## SUOX, sulfite oxidase in Sus scrofa

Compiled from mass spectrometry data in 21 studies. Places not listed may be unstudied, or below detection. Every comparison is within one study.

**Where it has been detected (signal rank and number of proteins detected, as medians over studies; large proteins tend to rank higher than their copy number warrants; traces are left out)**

• kidney; no. 430 of 3300 (1 study)
• ileum; no. 620 of 3300 (1 study)
• left atrium; no. 950 of 5200 (1 study)
• right ventricle; no. 960 of 5000 (1 study)
• left ventricle; no. 950 of 5000 (1 study)
• right atrium; no. 1100 of 5200 (1 study)
• fermented sausage (Sus scrofa with Lactococcus lactis); no. 740 of 1900 (1 study)
• pancreas; no. 1400 of 6500 (2 studies, 910 to 2000)
• heart left ventricle; no. 1300 of 3500 (1 study)
• heart; no. 840 of 1400 (1 study)
• heart; no. 1100 of 2400 (1 study)
• liver; no. 1600 of 3700 (2 studies, 640 to 2500)
• pituitary gland; no. 2100 of 6400 (1 study)
• cerebral cortex; no. 2100 of 4600 (1 study)
• skeletal muscle; no. 1900 of 3000 (1 study)
• lung; no. 2400 of 4600 (1 study)
• caudate nucleus; no. 2700 of 5100 (1 study)
• pancreatic ductal organoids; no. 3600 of 8300 (1 study)
• endometrium; no. 3000 of 5100 (1 study)
• anterior pituitary cells; no. 3500 of 6400 (1 study)
• lung; no. 3700 of 6100 (1 study)

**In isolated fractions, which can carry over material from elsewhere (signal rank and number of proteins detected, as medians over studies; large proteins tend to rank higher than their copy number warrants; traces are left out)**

• liver, cytosol; no. 370 of 1300 (1 study)

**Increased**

• longissimus dorsi muscle of large-body Lijiang pigs; 6 months vs 0 months old, large-body Lijiang pigs: 2.7× (n=3)
• longissimus dorsi muscle of small-body Lijiang pigs; 6 months vs 0 months old, small-body Lijiang pigs: 2.1× (n=3)